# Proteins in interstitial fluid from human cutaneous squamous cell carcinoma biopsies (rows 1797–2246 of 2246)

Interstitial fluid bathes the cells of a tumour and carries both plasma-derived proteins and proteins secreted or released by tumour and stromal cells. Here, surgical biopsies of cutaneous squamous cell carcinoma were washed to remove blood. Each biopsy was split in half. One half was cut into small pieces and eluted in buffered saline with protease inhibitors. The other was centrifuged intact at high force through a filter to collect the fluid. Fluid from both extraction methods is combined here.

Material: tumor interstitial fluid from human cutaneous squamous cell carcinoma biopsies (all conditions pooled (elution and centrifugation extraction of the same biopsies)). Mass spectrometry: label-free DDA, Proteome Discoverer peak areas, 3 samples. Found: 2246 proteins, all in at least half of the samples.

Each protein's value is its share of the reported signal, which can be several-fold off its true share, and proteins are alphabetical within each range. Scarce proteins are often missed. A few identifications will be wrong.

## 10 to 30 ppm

| gene | name |
| --- | --- |
| AASDHPPT | L-aminoadipate-semialdehyde dehydrogenase-phosphopantetheinyl transferase |
| ABRAXAS2 | BRISC complex subunit Abraxas 2 |
| ACIN1 | Apoptotic chromatin condensation inducer in the nucleus |
| ACTR10 | Actin-related protein 10 |
| ADD3 | Gamma-adducin |
| ADO | 2-aminoethanethiol dioxygenase |
| ADPRH | ADP-ribosylhydrolase ARH1 |
| AFAP1L2 | Actin filament-associated protein 1-like 2 |
| AGL | Glycogen debranching enzyme |
| AGRN | Agrin |
| AHCYL2 | Adenosylhomocysteinase 3 |
| AIDA | Axin interactor, dorsalization-associated protein |
| AIFM1 | Apoptosis-inducing factor 1, mitochondrial |
| ANKRD66 | Ankyrin repeat domain-containing protein 66 |
| AP1G1 | AP-1 complex subunit gamma-1 |
| AP1M1 | AP-1 complex subunit mu-1 |
| AP1S1 | AP-1 complex subunit sigma-1A |
| AP3B1 | AP-3 complex subunit beta-1 |
| APBB1IP | Amyloid beta A4 precursor protein-binding family B member 1-interacting protein |
| APIP | Methylthioribulose-1-phosphate dehydratase |
| APOBR | Apolipoprotein B receptor |
| APOM | Apolipoprotein M |
| APPL1 | DCC-interacting protein 13-alpha |
| ARFGAP2 | ADP-ribosylation factor GTPase-activating protein 2 |
| ARFGAP3 | ADP-ribosylation factor GTPase-activating protein 3 |
| ARG1 | Arginase-1 |
| ARHGEF2 | Rho guanine nucleotide exchange factor 2 |
| ARIH1 | E3 ubiquitin-protein ligase ARIH1 |
| ARL2BP | ADP-ribosylation factor-like protein 2-binding protein |
| ASL | Argininosuccinate lyase |
| ASMTL | Probable bifunctional dTTP/UTP pyrophosphatase/methyltransferase protein |
| ATG4B | Cysteine protease ATG4B |
| ATRN | Attractin |
| ATXN10 | Ataxin-10 |
| B3GAT3 | Galactosylgalactosylxylosylprotein 3-beta-glucuronosyltransferase 3 |
| BAIAP2 | BAR/IMD domain-containing adapter protein 2 |
| BCAM | Basal cell adhesion molecule |
| BCCIP | BRCA2 and CDKN1A-interacting protein |
| BCL10 | B-cell lymphoma/leukemia 10 |
| BCL2L13 | Bcl-2-like protein 13 |
| BRCC3 | Lys-63-specific deubiquitinase BRCC36 |
| C11orf68 | UPF0696 protein C11orf68 |
| C12orf57 | Protein C10 |
| C6 | Complement component C6 |
| C7 | Complement component C7 |
| CAPNS2 | Calpain small subunit 2 |
| CCAR1 | Cell division cycle and apoptosis regulator protein 1 |
| CCAR2 | Cell cycle and apoptosis regulator protein 2 |
| CCDC124 | Coiled-coil domain-containing protein 124 |
| CD99 | CD99 antigen |
| CEP135 | Centrosomal protein of 135 kDa |
| CERT1 | Ceramide transfer protein |
| CIAO1 | Probable cytosolic iron-sulfur protein assembly protein CIAO1 |
| CIAO2B | Cytosolic iron-sulfur assembly component 2B |
| CKAP5 | Cytoskeleton-associated protein 5 |
| CLUH | Clustered mitochondria protein homolog |
| CMAS | N-acylneuraminate cytidylyltransferase |
| CMBL | Carboxymethylenebutenolidase homolog |
| CMPK2 | UMP-CMP kinase 2, mitochondrial |
| CNOT1 | CCR4-NOT transcription complex subunit 1 |
| CNP | 2',3'-cyclic-nucleotide 3'-phosphodiesterase |
| COASY | Bifunctional coenzyme A synthase |
| COL6A2 | Collagen alpha-2(VI) chain |
| COMMD4 | COMM domain-containing protein 4 |
| COPS7B | COP9 signalosome complex subunit 7b |
| CORO6 | Coronin-6 |
| CRISP3 | Cysteine-rich secretory protein 3 |
| CRYL1 | Lambda-crystallin homolog |
| CSNK1A1 | Casein kinase I isoform alpha |
| CSNK2A2 | Casein kinase II subunit alpha' |
| CSTF2 | Cleavage stimulation factor subunit 2 |
| CTHRC1 | Collagen triple helix repeat-containing protein 1 |
| CTNND1 | Catenin delta-1 |
| CTSH | Pro-cathepsin H |
| CTSL | Procathepsin L |
| CUL4A | Cullin-4A |
| CUL4B | Cullin-4B |
| CUL5 | Cullin-5 |
| DBN1 | Drebrin |
| DCTD | Deoxycytidylate deaminase |
| DCTN4 | Dynactin subunit 4 |
| DDX21 | Nucleolar RNA helicase 2 |
| DDX39A | ATP-dependent RNA helicase DDX39A |
| DDX42 | ATP-dependent RNA helicase DDX42 |
| DEF6 | Differentially expressed in FDCP 6 homolog |
| DGKA | Diacylglycerol kinase alpha |
| DIP2B | Disco-interacting protein 2 homolog B |
| DNAJA1 | DnaJ homolog subfamily A member 1 |
| DOK2 | Docking protein 2 |
| DPP9 | Dipeptidyl peptidase 9 |
| DR1 | Protein Dr1 |
| DRAP1 | Dr1-associated corepressor |
| DTD1 | D-aminoacyl-tRNA deacylase 1 |
| DTX3L | E3 ubiquitin-protein ligase DTX3L |
| EFTUD2 | 116 kDa U5 small nuclear ribonucleoprotein component |
| EHBP1L1 | EH domain-binding protein 1-like protein 1 |
| EIF2AK2 | Interferon-induced, double-stranded RNA-activated protein kinase |
| EIF2B2 | Translation initiation factor eIF2B subunit beta |
| EIF2B3 | Translation initiation factor eIF2B subunit gamma |
| ELMO1 | Engulfment and cell motility protein 1 |
| EMD | Emerin |
| ENO2 | Gamma-enolase |
| EPB41L2 | Band 4.1-like protein 2 |
| EPB41L3 | Band 4.1-like protein 3 |
| EPS15 | Epidermal growth factor receptor substrate 15 |
| EPS15L1 | Epidermal growth factor receptor substrate 15-like 1 |
| ERAP2 | Endoplasmic reticulum aminopeptidase 2 |
| F9 | Coagulation factor IX |
| FAM114A1 | Protein NOXP20 |
| FAM120A | Constitutive coactivator of PPAR-gamma-like protein 1 |
| FAM98A | Protein FAM98A |
| FKBP15 | FK506-binding protein 15 |
| FNTB | Protein farnesyltransferase subunit beta |
| G3BP2 | Ras GTPase-activating protein-binding protein 2 |
| GABARAP | Gamma-aminobutyric acid receptor-associated protein |
| GALK1 | Galactokinase |
| GALK2 | N-acetylgalactosamine kinase |
| GAPVD1 | GTPase-activating protein and VPS9 domain-containing protein 1 |
| GCC1 | GRIP and coiled-coil domain-containing protein 1 |
| GCN1 | Stalled ribosome sensor GCN1 |
| GIPC1 | PDZ domain-containing protein GIPC1 |
| GPC1 | Glypican-1 |
| GPNMB | Transmembrane glycoprotein NMB |
| GRIPAP1 | GRIP1-associated protein 1 |
| GSK3A | Glycogen synthase kinase-3 alpha |
| GUK1 | Guanylate kinase |
| HAGH | Hydroxyacylglutathione hydrolase, mitochondrial |
| HAT1 | Histone acetyltransferase type B catalytic subunit |
| HCFC1 | Host cell factor 1 |
| HDDC2 | 5'-deoxynucleotidase HDDC2 |
| HERC4 | Probable E3 ubiquitin-protein ligase HERC4 |
| HEXA | Beta-hexosaminidase subunit alpha |
| HK2 | Hexokinase-2 |
| HK3 | Hexokinase-3 |
| HLA-DRB1 | HLA class II histocompatibility antigen, DRB1 beta chain |
| HMBS | Porphobilinogen deaminase |
| HOOK3 | Protein Hook homolog 3 |
| HPCAL1 | Hippocalcin-like protein 1 |
| HSD17B4 | Peroxisomal multifunctional enzyme type 2 |
| HSPA9 | Stress-70 protein, mitochondrial |
| HTATSF1 | 17S U2 SnRNP complex component HTATSF1 |
| IGBP1 | Immunoglobulin-binding protein 1 |
| IGF2R | Cation-independent mannose-6-phosphate receptor |
| IGFL1 | Insulin growth factor-like family member 1 |
| IGHV3-43 | Immunoglobulin heavy variable 3-43 |
| IGKV1-6 | Immunoglobulin kappa variable 1-6 |
| IL16 | Pro-interleukin-16 |
| IPO9 | Importin-9 |
| IRF9 | Interferon regulatory factor 9 |
| IRGQ | Immunity-related GTPase family Q protein |
| ISG20 | Interferon-stimulated gene 20 kDa protein |
| ITGB4 | Integrin beta-4 |
| JUNB | Transcription factor JunB |
| KLC3 | Kinesin light chain 3 |
| KLC4 | Kinesin light chain 4 |
| KLKB1 | Plasma kallikrein |
| LAMA3 | Laminin subunit alpha-3 |
| LAMC2 | Laminin subunit gamma-2 |
| LCMT1 | Leucine carboxyl methyltransferase 1 |
| LPA | Apolipoprotein(a) |
| LPP | Lipoma-preferred partner |
| LTBP2 | Latent-transforming growth factor beta-binding protein 2 |
| LUC7L3 | Luc7-like protein 3 |
| LUZP1 | Leucine zipper protein 1 |
| LYPLAL1 | Lysophospholipase-like protein 1 |
| MAPK14 | Mitogen-activated protein kinase 14 |
| MAPKAPK2 | MAP kinase-activated protein kinase 2 |
| MCM2 | DNA replication licensing factor MCM2 |
| MCM3 | DNA replication licensing factor MCM3 |
| MCM7 | DNA replication licensing factor MCM7 |
| MCRIP1 | Mapk-regulated corepressor-interacting protein 1 |
| MDK | Midkine |
| MMP10 | Stromelysin-2 |
| MMP14 | Matrix metalloproteinase-14 |
| MOB3A | MOB kinase activator 3A |
| MT1X | Metallothionein-1X |
| MYBL1 | Myb-related protein A |
| MYO1E | Unconventional myosin-Ie |
| MYO1F | Unconventional myosin-If |
| MYO6 | Unconventional myosin-VI |
| N4BP1 | NEDD4-binding protein 1 |
| NCF2 | Neutrophil cytosol factor 2 |
| NCKAP1L | Nck-associated protein 1-like |
| NECTIN4 | Nectin-4 |
| NEK9 | Serine/threonine-protein kinase Nek9 |
| NIF3L1 | NIF3-like protein 1 |
| NOP58 | Nucleolar protein 58 |
| NPL | N-acetylneuraminate lyase |
| NSF | Vesicle-fusing ATPase |
| NTMT1 | N-terminal Xaa-Pro-Lys N-methyltransferase 1 |
| NUB1 | NEDD8 ultimate buster 1 |
| NUDCD2 | NudC domain-containing protein 2 |
| NUDT3 | Diphosphoinositol polyphosphate phosphohydrolase 1 |
| NUMA1 | Nuclear mitotic apparatus protein 1 |
| NXN | Nucleoredoxin |
| OAS1 | 2'-5'-oligoadenylate synthase 1 |
| OPA1 | Dynamin-like GTPase OPA1, mitochondrial |
| OSGEP | tRNA N6-adenosine threonylcarbamoyltransferase |
| OTULIN | Ubiquitin thioesterase otulin |
| PAIP2 | Polyadenylate-binding protein-interacting protein 2 |
| PAK1 | Serine/threonine-protein kinase PAK 1 |
| PAWR | PRKC apoptosis WT1 regulator protein |
| PCYT2 | Ethanolamine-phosphate cytidylyltransferase |
| PDCD4 | Programmed cell death protein 4 |
| PDCL3 | Phosducin-like protein 3 |
| PFAS | Phosphoribosylformylglycinamidine synthase |
| PGP | Glycerol-3-phosphate phosphatase |
| PHF5A | PHD finger-like domain-containing protein 5A |
| PIN1 | Peptidyl-prolyl cis-trans isomerase NIMA-interacting 1 |
| PIP4K2A | Phosphatidylinositol 5-phosphate 4-kinase type-2 alpha |
| PIR | Pirin |
| PLPBP | Pyridoxal phosphate homeostasis protein |
| PLTP | Phospholipid transfer protein |
| PML | Protein PML |
| PMVK | Phosphomevalonate kinase |
| POLR2H | DNA-directed RNA polymerases I, II, and III subunit RPABC3 |
| PPIF | Peptidyl-prolyl cis-trans isomerase F, mitochondrial |
| PPIL3 | Peptidyl-prolyl cis-trans isomerase-like 3 |
| PPL | Periplakin |
| PPME1 | Protein phosphatase methylesterase 1 |
| PPP1R12A | Protein phosphatase 1 regulatory subunit 12A |
| PPP1R13L | RelA-associated inhibitor |
| PPP1R14C | Protein phosphatase 1 regulatory subunit 14C |
| PPP2CB | Serine/threonine-protein phosphatase 2A catalytic subunit beta isoform |
| PPP4R2 | Serine/threonine-protein phosphatase 4 regulatory subunit 2 |
| PPP6C | Serine/threonine-protein phosphatase 6 catalytic subunit |
| PPP6R3 | Serine/threonine-protein phosphatase 6 regulatory subunit 3 |
| PRNP | Major prion protein |
| PRPF8 | Pre-mRNA-processing-splicing factor 8 |
| PRRC2C | Protein PRRC2C |
| PSPH | Phosphoserine phosphatase |
| PTER | N-acetyltaurine hydrolase |
| PTPN1 | Tyrosine-protein phosphatase non-receptor type 1 |
| PTPN12 | Tyrosine-protein phosphatase non-receptor type 12 |
| RAB5B | Ras-related protein Rab-5B |
| RAB8A | Ras-related protein Rab-8A |
| RAB8B | Ras-related protein Rab-8B |
| RABEP2 | Rab GTPase-binding effector protein 2 |
| RABGAP1 | Rab GTPase-activating protein 1 |
| RABGGTA | Geranylgeranyl transferase type-2 subunit alpha |
| RABGGTB | Geranylgeranyl transferase type-2 subunit beta |
| RABL6 | Rab-like protein 6 |
| RANBP3 | Ran-binding protein 3 |
| RBBP9 | Serine hydrolase RBBP9 |
| RBM15 | RNA-binding protein 15 |
| RCC1 | Regulator of chromosome condensation |
| RCN3 | Reticulocalbin-3 |
| RELA | Transcription factor p65 |
| REPS1 | RalBP1-associated Eps domain-containing protein 1 |
| RHOG | Rho-related GTP-binding protein RhoG |
| RIC8A | Chaperone Ric-8A |
| RPL37 | Large ribosomal subunit protein eL37 |
| RPL37A | Large ribosomal subunit protein eL43 |
| RPRD1B | Regulation of nuclear pre-mRNA domain-containing protein 1B |
| RPS6KA1 | Ribosomal protein S6 kinase alpha-1 |
| RRAGD | Ras-related GTP-binding protein D |
| RTCA | RNA 3'-terminal phosphate cyclase |
| RUFY1 | RUN and FYVE domain-containing protein 1 |
| SAFB | Scaffold attachment factor B1 |
| SARG | Specifically androgen-regulated gene protein |
| SART3 | Spliceosome associated factor 3, U4/U6 recycling protein |
| SEC23A | Protein transport protein Sec23A |
| SEC24A | Protein transport protein Sec24A |
| SELENBP1 | Methanethiol oxidase |
| SEPTIN8 | Septin-8 |
| SERPINA4 | Kallistatin |
| SERPINB2 | Plasminogen activator inhibitor 2 |
| SERPINB8 | Serpin B8 |
| SETD3 | Actin-histidine N-methyltransferase |
| SF3B2 | Splicing factor 3B subunit 2 |
| SH3GLB2 | Endophilin-B2 |
| SHMT1 | Serine hydroxymethyltransferase, cytosolic |
| SKIC8 | Superkiller complex protein 8 |
| SNCG | Gamma-synuclein |
| SNRNP200 | U5 small nuclear ribonucleoprotein 200 kDa helicase |
| SPINK5 | Serine protease inhibitor Kazal-type 5 |
| SPRR2E | Small proline-rich protein 2E |
| SPRR2F | Small proline-rich protein 2F |
| SQSTM1 | Sequestosome-1 |
| SRRM1 | Serine/arginine repetitive matrix protein 1 |
| SSH3 | Protein phosphatase Slingshot homolog 3 |
| STAU1 | Double-stranded RNA-binding protein Staufen homolog 1 |
| STK10 | Serine/threonine-protein kinase 10 |
| SUPT16H | FACT complex subunit SPT16 |
| TACC2 | Transforming acidic coiled-coil-containing protein 2 |
| TBC1D10B | TBC1 domain family member 10B |
| TBC1D2 | TBC1 domain family member 2A |
| TBCE | Tubulin-specific chaperone E |
| TCOF1 | Treacle protein |
| TFRC | Transferrin receptor protein 1 |
| TGM1 | Protein-glutamine gamma-glutamyltransferase K |
| TGM2 | Protein-glutamine gamma-glutamyltransferase 2 |
| THOP1 | Thimet oligopeptidase |
| THYN1 | Thymocyte nuclear protein 1 |
| TJP2 | Tight junction protein 2 |
| TNPO2 | Transportin-2 |
| TRADD | Tumor necrosis factor receptor type 1-associated DEATH domain protein |
| TRAFD1 | TRAF-type zinc finger domain-containing protein 1 |
| TRIP10 | Cdc42-interacting protein 4 |
| TRMT112 | Multifunctional methyltransferase subunit TRM112-like protein |
| TSC22D2 | TSC22 domain family protein 2 |
| TTC38 | Tetratricopeptide repeat protein 38 |
| TXNDC9 | Thioredoxin domain-containing protein 9 |
| U2AF1 | Splicing factor U2AF 35 kDa subunit |
| UBAP2L | Ubiquitin-associated protein 2-like |
| UBL5 | Ubiquitin-like protein 5 |
| UBR4 | E3 ubiquitin-protein ligase UBR4 |
| UBXN7 | UBX domain-containing protein 7 |
| UNC13C | Protein unc-13 homolog C |
| USP47 | Ubiquitin carboxyl-terminal hydrolase 47 |
| USP9X | Ubiquitin carboxyl-terminal hydrolase 9X |
| VAC14 | Protein VAC14 homolog |
| VWA5A | von Willebrand factor A domain-containing protein 5A |
| WAS | Actin nucleation-promoting factor WAS |
| WASHC2A | WASH complex subunit 2A |
| WNK1 | Serine/threonine-protein kinase WNK1 |
| XPO7 | Exportin-7 |
| XPOT | Exportin-T |
| YAP1 | Transcriptional coactivator YAP1 |
| YTHDF2 | YTH domain-containing family protein 2 |
| YTHDF3 | YTH domain-containing family protein 3 |
| ZC3HAV1 | Zinc finger CCCH-type antiviral protein 1 |
| ZRANB2 | Zinc finger Ran-binding domain-containing protein 2 |

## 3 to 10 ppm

| symbol | protein name |
| --- | --- |
| AAK1 | AP2-associated protein kinase 1 |
| AAMP | Angio-associated migratory cell protein |
| AARSD1 | Alanyl-tRNA editing protein Aarsd1 |
| ABI3 | ABI gene family member 3 |
| ACSS2 | Acetyl-coenzyme A synthetase, cytoplasmic |
| ADD1 | Alpha-adducin |
| AKAP13 | A-kinase anchor protein 13 |
| AMPD3 | AMP deaminase 3 |
| AP1M2 | AP-1 complex subunit mu-2 |
| APP | Amyloid-beta precursor protein |
| ARFGEF1 | Brefeldin A-inhibited guanine nucleotide-exchange protein 1 |
| ARFGEF3 | Brefeldin A-inhibited guanine nucleotide-exchange protein 3 |
| ARHGAP18 | Rho GTPase-activating protein 18 |
| ASPSCR1 | Tether containing UBX domain for GLUT4 |
| CAD | Multifunctional protein CAD |
| CARMIL1 | F-actin-uncapping protein LRRC16A |
| CASP10 | Caspase-10 |
| CDK9 | Cyclin-dependent kinase 9 |
| CFDP1 | Craniofacial development protein 1 |
| CHCHD4 | Mitochondrial intermembrane space import and assembly protein 40 |
| CKAP2 | Cytoskeleton-associated protein 2 |
| CNOT9 | CCR4-NOT transcription complex subunit 9 |
| COMMD8 | COMM domain-containing protein 8 |
| CRELD2 | Protein disulfide isomerase CRELD2 |
| CYRIA | CYFIP-related Rac1 interactor A |
| DDX60 | Probable ATP-dependent RNA helicase DDX60 |
| DECR1 | 2,4-dienoyl-CoA reductase [(3E)-enoyl-CoA-producing], mitochondrial |
| DIS3 | Exosome complex exonuclease RRP44 |
| DOCK2 | Dedicator of cytokinesis protein 2 |
| ECM1 | Extracellular matrix protein 1 |
| EGLN1 | Egl nine homolog 1 |
| ERAP1 | Endoplasmic reticulum aminopeptidase 1 |
| ERC1 | ELKS/Rab6-interacting/CAST family member 1 |
| EXOC4 | Exocyst complex component 4 |
| EXOC7 | Exocyst complex component 7 |
| FAF1 | FAS-associated factor 1 |
| FAM83G | Protein FAM83G |
| FAM83H | Protein FAM83H |
| FERMT2 | Fermitin family homolog 2 |
| FLG2 | Filaggrin-2 |
| FXR1 | RNA-binding protein FXR1 |
| FYB1 | FYN-binding protein 1 |
| GBF1 | Golgi-specific brefeldin A-resistance guanine nucleotide exchange factor 1 |
| GLG1 | Golgi apparatus protein 1 |
| GNL1 | Guanine nucleotide-binding protein-like 1 |
| GOLGA3 | Golgin subfamily A member 3 |
| GRK2 | Beta-adrenergic receptor kinase 1 |
| GSTZ1 | Maleylacetoacetate isomerase |
| HDHD2 | Haloacid dehalogenase-like hydrolase domain-containing protein 2 |
| HMOX1 | Heme oxygenase 1 |
| HOMER3 | Homer protein homolog 3 |
| HSPBP1 | Hsp70-binding protein 1 |
| IGFBP7 | Insulin-like growth factor-binding protein 7 |
| ILKAP | Integrin-linked kinase-associated serine/threonine phosphatase 2C |
| INF2 | Inverted formin-2 |
| IPO4 | Importin-4 |
| IRF4 | Interferon regulatory factor 4 |
| ITGB1 | Integrin beta-1 |
| KIF13A | Kinesin-like protein KIF13A |
| KLC2 | Kinesin light chain 2 |
| KPNA1 | Importin subunit alpha-5 |
| KPNA6 | Importin subunit alpha-7 |
| LAGE3 | EKC/KEOPS complex subunit LAGE3 |
| LANCL2 | LanC-like protein 2 |
| LSM1 | U6 snRNA-associated Sm-like protein LSm1 |
| LXN | Latexin |
| LZTFL1 | Leucine zipper transcription factor-like protein 1 |
| MAP2K2 | Dual specificity mitogen-activated protein kinase kinase 2 |
| MMP2 | 72 kDa type IV collagenase |
| MPP1 | 55 kDa erythrocyte membrane protein |
| MYH10 | Myosin-10 |
| NCK1 | SH2/SH3 adapter protein NCK1 |
| NUDCD3 | NudC domain-containing protein 3 |
| NUDT4 | Diphosphoinositol polyphosphate phosphohydrolase 2 |
| NUFIP2 | FMR1-interacting protein NUFIP2 |
| PACS1 | Phosphofurin acidic cluster sorting protein 1 |
| PALMD | Palmdelphin |
| PCOLCE | Procollagen C-endopeptidase enhancer 1 |
| PFKFB2 | 6-phosphofructo-2-kinase/fructose-2,6-bisphosphatase 2 |
| PGLYRP1 | Peptidoglycan recognition protein 1 |
| PLCB3 | 1-phosphatidylinositol 4,5-bisphosphate phosphodiesterase beta-3 |
| PLCG2 | 1-phosphatidylinositol 4,5-bisphosphate phosphodiesterase gamma-2 |
| PPP4R1 | Serine/threonine-protein phosphatase 4 regulatory subunit 1 |
| PPP6R1 | Serine/threonine-protein phosphatase 6 regulatory subunit 1 |
| PROCR | Endothelial protein C receptor |
| PRPF3 | U4/U6 small nuclear ribonucleoprotein Prp3 |
| PSME3IP1 | PSME3-interacting protein |
| RGS3 | Regulator of G-protein signaling 3 |
| RIMOC1 | RAB7A-interacting MON1-CCZ1 complex subunit 1 |
| RIN1 | Ras and Rab interactor 1 |
| ROCK2 | Rho-associated protein kinase 2 |
| SAP30BP | SAP30-binding protein |
| SCAF11 | Protein SCAF11 |
| SEC16A | Protein transport protein Sec16A |
| SELENOH | Selenoprotein H |
| SELENOW | Selenoprotein W |
| SMARCA5 | SWI/SNF-related matrix-associated actin-dependent regulator of chromatin subfamily A member 5 |
| SMARCC1 | SWI/SNF complex subunit SMARCC1 |
| SMYD5 | Protein-lysine N-trimethyltransferase SMYD5 |
| SOWAHC | Ankyrin repeat domain-containing protein SOWAHC |
| SPART | Spartin |
| SPR | Sepiapterin reductase |
| SRSF8 | Serine/arginine-rich splicing factor 8 |
| STAM2 | Signal transducing adapter molecule 2 |
| STAT6 | Signal transducer and activator of transcription 6 |
| STK26 | Serine/threonine-protein kinase 26 |
| STK4 | Serine/threonine-protein kinase 4 |
| STRN3 | Striatin-3 |
| TBL1X | F-box-like/WD repeat-containing protein TBL1X |
| TCL1A | T-cell leukemia/lymphoma protein 1A |
| TIA1 | Cytotoxic granule associated RNA binding protein TIA1 |
| TNS3 | Tensin-3 |
| TPP2 | Tripeptidyl-peptidase 2 |
| TRMT1 | tRNA (guanine(26)-N(2))-dimethyltransferase |
| UAP1L1 | UDP-N-acetylhexosamine pyrophosphorylase-like protein 1 |
| UBE2J1 | Ubiquitin-conjugating enzyme E2 J1 |
| UBE3A | Ubiquitin-protein ligase E3A |
| UBR1 | E3 ubiquitin-protein ligase UBR1 |
| USP8 | Ubiquitin carboxyl-terminal hydrolase 8 |
| VAV2 | Guanine nucleotide exchange factor VAV2 |
| VPS37B | Vacuolar protein sorting-associated protein 37B |
| WASH6P | WAS protein family homolog 6 |
| XDH | Xanthine dehydrogenase/oxidase |
| YTHDC1 | YTH domain-containing protein 1 |

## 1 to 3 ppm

| gene name | protein |
| --- | --- |
| CDKN2AIP | CDKN2A-interacting protein |
| DNMT1 | DNA (cytosine-5)-methyltransferase 1 |
| SAFB2 | Scaffold attachment factor B2 |